# Atg13 Autophagy-related protein 13, Rattus norvegicus

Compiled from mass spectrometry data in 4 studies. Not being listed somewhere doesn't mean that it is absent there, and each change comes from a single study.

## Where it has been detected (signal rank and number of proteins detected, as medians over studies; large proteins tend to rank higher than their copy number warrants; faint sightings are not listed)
spinal cord: #4500 of 7100 (1 study)
INS-1E cells: #5800 of 10000 (1 study)
hippocampus: #5300 of 8500 (2 studies, 5000 to 5700)